== At2g45330 (embryo defective 1067, 2' tRNA phosphotransferase), Arabidopsis thaliana ==

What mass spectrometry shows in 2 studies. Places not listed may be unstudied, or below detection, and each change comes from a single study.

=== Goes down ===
  whole seedlings of Arabidopsis thaliana Col-0 grown 3 days in the dark; 24 h white light vs 0 h (etiolated): 1.8x (n=3)
  Arabidopsis thaliana Col-0 plants; carbon starvation vs control with carbon: 4x (n=4)
  Arabidopsis thaliana plants; carbon starvation vs control with carbon, in atg5 knockout: 9.6x (n=4)
  Arabidopsis thaliana plants; carbon starvation vs control with carbon, in atg7 knockout: 5.7x (n=4)